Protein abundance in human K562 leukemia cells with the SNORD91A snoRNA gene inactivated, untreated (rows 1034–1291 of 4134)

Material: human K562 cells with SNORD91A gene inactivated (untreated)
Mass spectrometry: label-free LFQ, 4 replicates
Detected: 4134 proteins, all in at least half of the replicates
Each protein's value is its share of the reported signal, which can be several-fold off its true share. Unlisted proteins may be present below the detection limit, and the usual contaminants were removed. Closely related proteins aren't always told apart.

| rank | symbol | accession | protein | amount (%) |
| --- | --- | --- | --- | --- |
| 1034 | KIF4A | O95239 | Chromosome-associated kinesin KIF4A | 0.015 |
| 1035 | DDX42 | Q86XP3 | ATP-dependent RNA helicase DDX42 | 0.015 |
| 1036 | EDF1 | O60869 | Endothelial differentiation-related factor 1 | 0.015 |
| 1037 | HDAC2 | Q92769 | Histone deacetylase 2 | 0.015 |
| 1038 | AGPAT1 | Q99943 | 1-acyl-sn-glycerol-3-phosphate acyltransferase alpha | 0.015 |
| 1039 | TIMM23 | O14925 | Mitochondrial import inner membrane translocase subunit Tim23 | 0.015 |
| 1040 | RER1 | O15258 | Protein RER1 | 0.015 |
| 1041 | STOML2 | Q9UJZ1 | Stomatin-like protein 2, mitochondrial | 0.015 |
| 1042 | G3BP2 | Q9UN86 | Ras GTPase-activating protein-binding protein 2 | 0.015 |
| 1043 | SYNGR2 | O43760 | Synaptogyrin-2 | 0.015 |
| 1044 | GNL3 | Q9BVP2 | Guanine nucleotide-binding protein-like 3 | 0.015 |
| 1045 | SMC4 | Q9NTJ3 | Structural maintenance of chromosomes protein 4 | 0.015 |
| 1046 | PPT1 | P50897 | Palmitoyl-protein thioesterase 1 | 0.015 |
| 1047 | ARID3A | Q99856 | AT-rich interactive domain-containing protein 3A | 0.015 |
| 1048 | FKBP8 | Q14318 | Peptidyl-prolyl cis-trans isomerase FKBP8 | 0.015 |
| 1049 | TPP1 | O14773 | Tripeptidyl-peptidase 1 | 0.015 |
| 1050 | NUDCD2 | Q8WVJ2 | NudC domain-containing protein 2 | 0.015 |
| 1051 | BPNT1 | O95861 | 3'(2'),5'-bisphosphate nucleotidase 1 | 0.015 |
| 1052 | ADAR | P55265 | Double-stranded RNA-specific adenosine deaminase | 0.015 |
| 1053 | PTPN1 | P18031 | Tyrosine-protein phosphatase non-receptor type 1 | 0.015 |
| 1054 | UBE2I | P63279 | SUMO-conjugating enzyme UBC9 | 0.015 |
| 1055 | BCLAF1 | Q9NYF8 | Bcl-2-associated transcription factor 1 | 0.015 |
| 1056 | KPNA4 | O00629 | Importin subunit alpha-3 | 0.015 |
| 1057 | SSR3 | Q9UNL2 | Translocon-associated protein subunit gamma | 0.015 |
| 1058 | RFC4 | P35249 | Replication factor C subunit 4 | 0.015 |
| 1059 | LSM8 | O95777 | U6 snRNA-associated Sm-like protein LSm8 | 0.015 |
| 1060 | FIP1L1 | Q6UN15 | Pre-mRNA 3'-end-processing factor FIP1 | 0.015 |
| 1061 | TFAM | Q00059 | Transcription factor A, mitochondrial | 0.015 |
| 1062 | COTL1 | Q14019 | Coactosin-like protein | 0.015 |
| 1063 | HSD17B4 | P51659 | Peroxisomal multifunctional enzyme type 2 | 0.015 |
| 1064 | ANKLE2 | Q86XL3 | Ankyrin repeat and LEM domain-containing protein 2 | 0.015 |
| 1065 | PWP2 | Q15269 | Periodic tryptophan protein 2 homolog | 0.015 |
| 1066 | PSME3 | P61289 | Proteasome activator complex subunit 3 | 0.015 |
| 1067 | COPG1 | Q9Y678 | Coatomer subunit gamma-1 | 0.015 |
| 1068 | COPZ1 | P61923 | Coatomer subunit zeta-1 | 0.015 |
| 1069 | PDXK | O00764 | Pyridoxal kinase | 0.015 |
| 1070 | ACP1 | P24666 | Low molecular weight phosphotyrosine protein phosphatase | 0.015 |
| 1071 | OXCT1 | P55809 | Succinyl-CoA:3-ketoacid coenzyme A transferase 1, mitochondrial | 0.015 |
| 1072 | PSMD12 | O00232 | 26S proteasome non-ATPase regulatory subunit 12 | 0.014 |
| 1073 | ALDH18A1 | P54886 | Delta-1-pyrroline-5-carboxylate synthase | 0.014 |
| 1074 | EXOSC3 | Q9NQT5 | Exosome complex component RRP40 | 0.014 |
| 1075 | BAG6 | P46379 | Large proline-rich protein BAG6 | 0.014 |
| 1076 | EMG1 | Q92979 | Ribosomal RNA small subunit methyltransferase NEP1 | 0.014 |
| 1077 | AP2M1 | Q96CW1 | AP-2 complex subunit mu | 0.014 |
| 1078 | DARS2 | Q6PI48 | Aspartate--tRNA ligase, mitochondrial | 0.014 |
| 1079 | CTTN | Q14247 | Src substrate cortactin | 0.014 |
| 1080 | RHOG | P84095 | Rho-related GTP-binding protein RhoG | 0.014 |
| 1081 | FABP5 | Q01469 | Fatty acid-binding protein 5 | 0.014 |
| 1082 | ADK | P55263 | Adenosine kinase | 0.014 |
| 1083 | MYDGF | Q969H8 | Myeloid-derived growth factor | 0.014 |
| 1084 | HK1 | P19367 | Hexokinase-1 | 0.014 |
| 1085 | SRSF5 | Q13243 | Serine/arginine-rich splicing factor 5 | 0.014 |
| 1086 | ANXA11 | P50995 | Annexin A11 | 0.014 |
| 1087 | IDH1 | O75874 | Isocitrate dehydrogenase [NADP] cytoplasmic | 0.014 |
| 1088 | POLDIP2 | Q9Y2S7 | Polymerase delta-interacting protein 2 | 0.014 |
| 1089 | COASY | Q13057 | Bifunctional coenzyme A synthase | 0.014 |
| 1090 | FXR2 | P51116 | RNA-binding protein FXR2 | 0.014 |
| 1091 | IPO9 | Q96P70 | Importin-9 | 0.014 |
| 1092 | TBL3 | Q12788 | Transducin beta-like protein 3 | 0.014 |
| 1093 | SRPRA | P08240 | Signal recognition particle receptor subunit alpha | 0.014 |
| 1094 | MAD2L1 | Q13257 | Mitotic spindle assembly checkpoint protein MAD2A | 0.014 |
| 1095 | ARPC4 | P59998 | Actin-related protein 2/3 complex subunit 4 | 0.014 |
| 1096 | PTCD1 | O75127 | Pentatricopeptide repeat-containing protein 1, mitochondrial | 0.014 |
| 1097 | QKI | Q96PU8 | KH domain-containing RNA-binding protein QKI | 0.014 |
| 1098 | ECI1 | P42126 | Enoyl-CoA delta isomerase 1, mitochondrial | 0.014 |
| 1099 | AIMP2 | Q13155 | Aminoacyl tRNA synthase complex-interacting multifunctional protein 2 | 0.014 |
| 1100 | ZNF326 | Q5BKZ1 | DBIRD complex subunit ZNF326 | 0.014 |
| 1101 | PREP | P48147 | Prolyl endopeptidase | 0.014 |
| 1102 | MAP2K2 | P36507 | Dual specificity mitogen-activated protein kinase kinase 2 | 0.014 |
| 1103 | CIRBP | Q14011 | Cold-inducible RNA-binding protein | 0.014 |
| 1104 | MTDH | Q86UE4 | Protein LYRIC | 0.014 |
| 1105 | UMPS | P11172 | Uridine 5'-monophosphate synthase | 0.014 |
| 1106 | TNPO3 | Q9Y5L0 | Transportin-3 | 0.014 |
| 1107 | SCCPDH | Q8NBX0 | Saccharopine dehydrogenase-like oxidoreductase | 0.014 |
| 1108 | TMEM33 | P57088 | Transmembrane protein 33 | 0.014 |
| 1109 | CPNE3 | O75131 | Copine-3 | 0.014 |
| 1110 | DCTN2 | Q13561 | Dynactin subunit 2 | 0.014 |
| 1111 | RAB24 | Q969Q5 | Ras-related protein Rab-24 | 0.014 |
| 1112 | EIF3M | Q7L2H7 | Eukaryotic translation initiation factor 3 subunit M | 0.014 |
| 1113 | TBRG4 | Q969Z0 | FAST kinase domain-containing protein 4 | 0.014 |
| 1114 | ACY1 | Q03154 | Aminoacylase-1 | 0.014 |
| 1115 | PMPCB | O75439 | Mitochondrial-processing peptidase subunit beta | 0.014 |
| 1116 | UFD1 | Q92890 | Ubiquitin recognition factor in ER-associated degradation protein 1 | 0.014 |
| 1117 | SNRPF | P62306 | Small nuclear ribonucleoprotein F | 0.014 |
| 1118 | DDX19A | Q9NUU7 | ATP-dependent RNA helicase DDX19A | 0.014 |
| 1119 | TUT1 | Q9H6E5 | Speckle targeted PIP5K1A-regulated poly(A) polymerase | 0.014 |
| 1120 | FKBP2 | P26885 | Peptidyl-prolyl cis-trans isomerase FKBP2 | 0.014 |
| 1121 | NIFK | Q9BYG3 | MKI67 FHA domain-interacting nucleolar phosphoprotein | 0.014 |
| 1122 | RBM25 | P49756 | RNA-binding protein 25 | 0.014 |
| 1123 | CARHSP1 | Q9Y2V2 | Calcium-regulated heat-stable protein 1 | 0.014 |
| 1124 | NUP155 | O75694 | Nuclear pore complex protein Nup155 | 0.014 |
| 1125 | SGTA | O43765 | Small glutamine-rich tetratricopeptide repeat-containing protein alpha | 0.014 |
| 1126 | STAT5B | P51692 | Signal transducer and activator of transcription 5B | 0.014 |
| 1127 | SMC2 | O95347 | Structural maintenance of chromosomes protein 2 | 0.014 |
| 1128 | DYNC1LI1 | Q9Y6G9 | Cytoplasmic dynein 1 light intermediate chain 1 | 0.014 |
| 1129 | EXOSC8 | Q96B26 | Exosome complex component RRP43 | 0.014 |
| 1130 | EEF1A2 | Q05639 | Elongation factor 1-alpha 2 | 0.013 |
| 1131 | HSPA4L | O95757 | Heat shock 70 kDa protein 4L | 0.013 |
| 1132 | MSH6 | P52701 | DNA mismatch repair protein Msh6 | 0.013 |
| 1133 | UGP2 | Q16851 | UTP--glucose-1-phosphate uridylyltransferase | 0.013 |
| 1134 | RPS27L | Q71UM5 | Ribosomal protein eS27-like | 0.013 |
| 1135 | ATP5PD | O75947 | ATP synthase peripheral stalk subunit d, mitochondrial | 0.013 |
| 1136 | NCAPH | Q15003 | Condensin complex subunit 2 | 0.013 |
| 1137 | LYPLAL1 | Q5VWZ2 | Lysophospholipase-like protein 1 | 0.013 |
| 1138 | SMARCA4 | P51532 | SWI/SNF-related matrix-associated actin-dependent regulator of chromatin subfamily A member 4 | 0.013 |
| 1139 | CPSF3 | Q9UKF6 | Cleavage and polyadenylation specificity factor subunit 3 | 0.013 |
| 1140 | ACO1 | P21399 | Cytoplasmic aconitate hydratase | 0.013 |
| 1141 | CMAS | Q8NFW8 | N-acylneuraminate cytidylyltransferase | 0.013 |
| 1142 | AK1 | P00568 | Adenylate kinase isoenzyme 1 | 0.013 |
| 1143 | GLB1 | P16278 | Beta-galactosidase | 0.013 |
| 1144 | XPO7 | Q9UIA9 | Exportin-7 | 0.013 |
| 1145 | DDI2 | Q5TDH0 | Protein DDI1 homolog 2 | 0.013 |
| 1146 | FDXR | P22570 | NADPH:adrenodoxin oxidoreductase, mitochondrial | 0.013 |
| 1147 | COPS6 | Q7L5N1 | COP9 signalosome complex subunit 6 | 0.013 |
| 1148 | HEBP2 | Q9Y5Z4 | Heme-binding protein 2 | 0.013 |
| 1149 | ELP1 | O95163 | Elongator complex protein 1 | 0.013 |
| 1150 | JPT1 | Q9UK76 | Jupiter microtubule associated homolog 1 | 0.013 |
| 1151 | CBX5 | P45973 | Chromobox protein homolog 5 | 0.013 |
| 1152 | PGM3 | O95394 | Phosphoacetylglucosamine mutase | 0.013 |
| 1153 | TRIM23 | P36406 | E3 ubiquitin-protein ligase TRIM23 | 0.013 |
| 1154 | PAFAH1B1 | P43034 | Platelet-activating factor acetylhydrolase IB subunit beta | 0.013 |
| 1155 | TMOD3 | Q9NYL9 | Tropomodulin-3 | 0.013 |
| 1156 | ATP6V1H | Q9UI12 | V-type proton ATPase subunit H | 0.013 |
| 1157 | EIF2B1 | Q14232 | Translation initiation factor eIF2B subunit alpha | 0.013 |
| 1158 | UBE2O | Q9C0C9 | (E3-independent) E2 ubiquitin-conjugating enzyme | 0.013 |
| 1159 | FHL3 | Q13643 | Four and a half LIM domains protein 3 | 0.013 |
| 1160 | PQBP1 | O60828 | Polyglutamine-binding protein 1 | 0.013 |
| 1161 | BOP1 | Q14137 | Ribosome biogenesis protein BOP1 | 0.013 |
| 1162 | RFC5 | P40937 | Replication factor C subunit 5 | 0.013 |
| 1163 | CDK16 | Q00536 | Cyclin-dependent kinase 16 | 0.013 |
| 1164 | RBM12 | Q9NTZ6 | RNA-binding protein 12 | 0.013 |
| 1165 | ECI2 | O75521 | Enoyl-CoA delta isomerase 2 | 0.013 |
| 1166 | PNO1 | Q9NRX1 | RNA-binding protein PNO1 | 0.013 |
| 1167 | DNM2 | P50570 | Dynamin-2 | 0.013 |
| 1168 | HUWE1 | Q7Z6Z7 | E3 ubiquitin-protein ligase HUWE1 | 0.013 |
| 1169 | SMAD4 | Q13485 | Mothers against decapentaplegic homolog 4 | 0.013 |
| 1170 | HBS1L | Q9Y450 | HBS1-like protein | 0.013 |
| 1171 | IFT25 | Q9Y547 | Intraflagellar transport protein 25 homolog | 0.013 |
| 1172 | LMNB2 | Q03252 | Lamin-B2 | 0.013 |
| 1173 | XPOT | O43592 | Exportin-T | 0.013 |
| 1174 | DNAJB1 | P25685 | DnaJ homolog subfamily B member 1 | 0.013 |
| 1175 | CREG1 | O75629 | Protein CREG1 | 0.013 |
| 1176 | GTF3C4 | Q9UKN8 | General transcription factor 3C polypeptide 4 | 0.013 |
| 1177 | UBE2V2 | Q15819 | Ubiquitin-conjugating enzyme E2 variant 2 | 0.013 |
| 1178 | CCDC47 | Q96A33 | PAT complex subunit CCDC47 | 0.013 |
| 1179 | HNRNPUL1 | Q9BUJ2 | Heterogeneous nuclear ribonucleoprotein U-like protein 1 | 0.013 |
| 1180 | NGDN | Q8NEJ9 | Neuroguidin | 0.013 |
| 1181 | WDR36 | Q8NI36 | WD repeat-containing protein 36 | 0.013 |
| 1182 | NIP7 | Q9Y221 | 60S ribosome subunit biogenesis protein NIP7 homolog | 0.013 |
| 1183 | RBM4 | Q9BWF3 | RNA-binding protein 4 | 0.013 |
| 1184 | AGPS | O00116 | Alkyldihydroxyacetonephosphate synthase, peroxisomal | 0.013 |
| 1185 | STAT3 | A0A7I2V395 | Signal transducer and activator of transcription 3 | 0.013 |
| 1186 | PNPT1 | Q8TCS8 | Polyribonucleotide nucleotidyltransferase 1, mitochondrial | 0.013 |
| 1187 | SACM1L | Q9NTJ5 | Phosphatidylinositol-3-phosphatase SAC1 | 0.013 |
| 1188 | EXOSC4 | Q9NPD3 | Exosome complex component RRP41 | 0.013 |
| 1189 | TK1 | P04183 | Thymidine kinase, cytosolic | 0.013 |
| 1190 | ATAD3B | Q5T9A4 | ATPase family AAA domain-containing protein 3B | 0.013 |
| 1191 | ATXN2L | Q8WWM7 | Ataxin-2-like protein | 0.013 |
| 1192 | AHCYL1/AHCYL2 | O43865 | S-adenosylhomocysteine hydrolase-like protein 1 | 0.013 |
| 1193 | TIAL1 | Q01085 | Nucleolysin TIAR | 0.013 |
| 1194 | SLC4A7 | Q9Y6M7 | Sodium bicarbonate cotransporter 3 | 0.013 |
| 1195 | MTHFD2 | P13995 | Bifunctional methylenetetrahydrofolate dehydrogenase/cyclohydrolase, mitochondrial | 0.013 |
| 1196 | POLR1C | O15160 | DNA-directed RNA polymerases I and III subunit RPAC1 | 0.013 |
| 1197 | PGM2 | Q96G03 | Phosphopentomutase | 0.013 |
| 1198 | NHERF1 | O14745 | Na(+)/H(+) exchange regulatory cofactor NHE-RF1 | 0.013 |
| 1199 | ECPAS | Q5VYK3 | Proteasome adapter and scaffold protein ECM29 | 0.013 |
| 1200 | COLGALT1 | Q8NBJ5 | Procollagen galactosyltransferase 1 | 0.013 |
| 1201 | LETM1 | O95202 | Mitochondrial proton/calcium exchanger protein | 0.013 |
| 1202 | PSME4 | Q14997 | Proteasome activator complex subunit 4 | 0.013 |
| 1203 | PWP1 | Q13610 | Periodic tryptophan protein 1 homolog | 0.013 |
| 1204 | SEC61B | P60468 | Protein transport protein Sec61 subunit beta | 0.013 |
| 1205 | TCERG1 | O14776 | Transcription elongation regulator 1 | 0.013 |
| 1206 | USO1 | O60763 | General vesicular transport factor p115 | 0.013 |
| 1207 | SNX2 | O60749 | Sorting nexin-2 | 0.012 |
| 1208 | DNM1L | O00429 | Dynamin-1-like protein | 0.012 |
| 1209 | NNT | Q13423 | NAD(P) transhydrogenase, mitochondrial | 0.012 |
| 1210 | CHERP | Q8IWX8 | Calcium homeostasis endoplasmic reticulum protein | 0.012 |
| 1211 | PGRMC2 | O15173 | Membrane-associated progesterone receptor component 2 | 0.012 |
| 1212 | GAR1 | Q9NY12 | H/ACA ribonucleoprotein complex subunit 1 | 0.012 |
| 1213 | GRWD1 | Q9BQ67 | Glutamate-rich WD repeat-containing protein 1 | 0.012 |
| 1214 | PDCD5 | O14737 | Programmed cell death protein 5 | 0.012 |
| 1215 | BYSL | Q13895 | Bystin | 0.012 |
| 1216 | MVD | P53602 | Diphosphomevalonate decarboxylase | 0.012 |
| 1217 | PGRMC1 | O00264 | Membrane-associated progesterone receptor component 1 | 0.012 |
| 1218 | IPO4 | Q8TEX9 | Importin-4 | 0.012 |
| 1219 | CD2AP | Q9Y5K6 | CD2-associated protein | 0.012 |
| 1220 | PFDN2 | Q9UHV9 | Prefoldin subunit 2 | 0.012 |
| 1221 | NOL11 | Q9H8H0 | Nucleolar protein 11 | 0.012 |
| 1222 | NOB1 | Q9ULX3 | RNA-binding protein NOB1 | 0.012 |
| 1223 | NUP107 | P57740 | Nuclear pore complex protein Nup107 | 0.012 |
| 1224 | GALM | Q96C23 | Galactose mutarotase | 0.012 |
| 1225 | M6PR | P20645 | Cation-dependent mannose-6-phosphate receptor | 0.012 |
| 1226 | NDUFA10 | O95299 | NADH dehydrogenase [ubiquinone] 1 alpha subcomplex subunit 10, mitochondrial | 0.012 |
| 1227 | TBC1D22B/TBC1D22A | Q9NU19 | TBC1 domain family member 22B | 0.012 |
| 1228 | ERLIN2 | O94905 | Erlin-2 | 0.012 |
| 1229 | DPM1 | O60762 | Dolichol-phosphate mannosyltransferase subunit 1 | 0.012 |
| 1230 | FLOT2 | Q14254 | Flotillin-2 | 0.012 |
| 1231 | RBM28 | Q9NW13 | RNA-binding protein 28 | 0.012 |
| 1232 | ACACA | Q13085 | Acetyl-CoA carboxylase 1 | 0.012 |
| 1233 | HEATR1 | Q9H583 | HEAT repeat-containing protein 1 | 0.012 |
| 1234 | PRDX5 | P30044 | Peroxiredoxin-5, mitochondrial | 0.012 |
| 1235 | ZRANB2 | O95218 | Zinc finger Ran-binding domain-containing protein 2 | 0.012 |
| 1236 | PELO | Q9BRX2 | Protein pelota homolog | 0.012 |
| 1237 | NUDCD1 | Q96RS6 | NudC domain-containing protein 1 | 0.012 |
| 1238 | PPA2 | Q9H2U2 | Inorganic pyrophosphatase 2, mitochondrial | 0.012 |
| 1239 | SUCLG1 | P53597 | Succinate--CoA ligase [ADP/GDP-forming] subunit alpha, mitochondrial | 0.012 |
| 1240 | OCIAD1 | Q9NX40 | OCIA domain-containing protein 1 | 0.012 |
| 1241 | LRBA | P50851 | Lipopolysaccharide-responsive and beige-like anchor protein | 0.012 |
| 1242 | NAXE | Q8NCW5 | NAD(P)H-hydrate epimerase | 0.012 |
| 1243 | PITHD1 | Q9GZP4 | PITH domain-containing protein 1 | 0.012 |
| 1244 | IMPDH1 | P20839 | Inosine-5'-monophosphate dehydrogenase 1 | 0.012 |
| 1245 | HSPA14 | Q0VDF9 | Heat shock 70 kDa protein 14 | 0.012 |
| 1246 | SRPRB | Q9Y5M8 | Signal recognition particle receptor subunit beta | 0.012 |
| 1247 | STAU1 | O95793 | Double-stranded RNA-binding protein Staufen homolog 1 | 0.012 |
| 1248 | NOC2L | Q9Y3T9 | Nucleolar complex protein 2 homolog | 0.012 |
| 1249 | TRMT112 | Q9UI30 | Multifunctional methyltransferase subunit TRM112-like protein | 0.012 |
| 1250 | SEH1L | Q96EE3 | Nucleoporin SEH1 | 0.012 |
| 1251 | GEMIN5 | Q8TEQ6 | Gem-associated protein 5 | 0.012 |
| 1252 | CORO7-PAM16 | A0A0A6YYL4 | Coronin | 0.012 |
| 1253 | CDC5L | Q99459 | Cell division cycle 5-like protein | 0.012 |
| 1254 | PBK | Q96KB5 | Lymphokine-activated killer T-cell-originated protein kinase | 0.012 |
| 1255 | TSNAX | Q99598 | Translin-associated protein X | 0.012 |
| 1256 | SPTA1 | P02549 | Spectrin alpha chain, erythrocytic 1 | 0.012 |
| 1257 | HNRNPLL | Q8WVV9 | Heterogeneous nuclear ribonucleoprotein L-like | 0.012 |
| 1258 | PDHA1 | P08559 | Pyruvate dehydrogenase E1 component subunit alpha, somatic form, mitochondrial | 0.012 |
| 1259 | B4DLN1 | B4DLN1 | Mitochondrial dicarboxylate carrier | 0.012 |
| 1260 | CALB1 | P05937 | Calbindin | 0.012 |
| 1261 | SKP1 | P63208 | S-phase kinase-associated protein 1 | 0.012 |
| 1262 | TOMM70 | O94826 | Mitochondrial import receptor subunit TOM70 | 0.012 |
| 1263 | WDR43 | Q15061 | WD repeat-containing protein 43 | 0.012 |
| 1264 | DHX30 | Q7L2E3 | ATP-dependent RNA helicase DHX30 | 0.012 |
| 1265 | SEC23B | Q15437 | Protein transport protein Sec23B | 0.012 |
| 1266 | PPME1 | Q9Y570 | Protein phosphatase methylesterase 1 | 0.012 |
| 1267 | GCLM | P48507 | Glutamate--cysteine ligase regulatory subunit | 0.012 |
| 1268 | FECH | P22830 | Ferrochelatase, mitochondrial | 0.012 |
| 1269 | DDX23 | Q9BUQ8 | Probable ATP-dependent RNA helicase DDX23 | 0.012 |
| 1270 | MBNL1 | Q9NR56 | Muscleblind-like protein 1 | 0.012 |
| 1271 | MYBBP1A | Q9BQG0 | Myb-binding protein 1A | 0.012 |
| 1272 | IARS2 | Q9NSE4 | Isoleucine--tRNA ligase, mitochondrial | 0.012 |
| 1273 | ALDH9A1 | P49189 | 4-trimethylaminobutyraldehyde dehydrogenase | 0.012 |
| 1274 | PRRC2A | P48634 | Protein PRRC2A | 0.012 |
| 1275 | PLRG1 | O43660 | Pleiotropic regulator 1 | 0.012 |
| 1276 | FLNB | O75369 | Filamin-B | 0.012 |
| 1277 | NQO2 | P16083 | Ribosyldihydronicotinamide dehydrogenase [quinone] | 0.012 |
| 1278 | ERP44 | Q9BS26 | Endoplasmic reticulum resident protein 44 | 0.012 |
| 1279 | MAT2B | Q9NZL9 | Methionine adenosyltransferase 2 subunit beta | 0.012 |
| 1280 | IMPA1 | P29218 | Inositol monophosphatase 1 | 0.012 |
| 1281 | SYPL1 | C9JYN0 | Synaptophysin like 1 | 0.012 |
| 1282 | NDUFV1 | P49821 | NADH dehydrogenase [ubiquinone] flavoprotein 1, mitochondrial | 0.012 |
| 1283 | RRP12 | Q5JTH9 | RRP12-like protein | 0.012 |
| 1284 | RBM17 | Q96I25 | Splicing factor 45 | 0.012 |
| 1285 | SPCS2 | Q15005 | Signal peptidase complex subunit 2 | 0.012 |
| 1286 | USP15 | Q9Y4E8 | Ubiquitin carboxyl-terminal hydrolase 15 | 0.012 |
| 1287 | STAM | Q92783 | Signal transducing adapter molecule 1 | 0.012 |
| 1288 | ADD1 | P35611 | Alpha-adducin | 0.012 |
| 1289 | PCK2 | Q16822 | Phosphoenolpyruvate carboxykinase [GTP], mitochondrial | 0.012 |
| 1290 | SMARCC2 | Q8TAQ2 | SWI/SNF complex subunit SMARCC2 | 0.012 |
| 1291 | ECH1 | Q13011 | Delta(3,5)-Delta(2,4)-dienoyl-CoA isomerase, mitochondrial | 0.012 |